Sus scrofa TNNC2 – Troponin C, skeletal muscle

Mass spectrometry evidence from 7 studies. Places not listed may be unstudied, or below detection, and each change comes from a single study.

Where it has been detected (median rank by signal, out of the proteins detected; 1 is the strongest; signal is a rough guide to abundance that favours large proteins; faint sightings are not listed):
* skeletal muscle  rank 5 of 780 (1 study)
* fermented sausage (Sus scrofa with Lactococcus lactis)  rank 9 of 1900 (1 study)
* skeletal muscle  rank 28 of 1900 (2 studies, 18 to 38)
* longissimus dorsi muscle  rank 47 of 5100 (1 study)
* heart left ventricle  rank 230 of 3500 (1 study)
* vocal fold  rank 180 of 1600 (1 study)

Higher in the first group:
* longissimus dorsi muscle of large-body Lijiang pigs; 6 months vs 0 months old, large-body Lijiang pigs: 4.4x (n=3)
* longissimus dorsi muscle of small-body Lijiang pigs; 6 months vs 0 months old, small-body Lijiang pigs: 3.9x (n=3)

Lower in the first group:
* skeletal muscle (tibialis cranialis) of 3.5-month-old pigs; Duchenne muscular dystrophy model (DMD exon 52 deletion) vs wild type: 4x (n=3)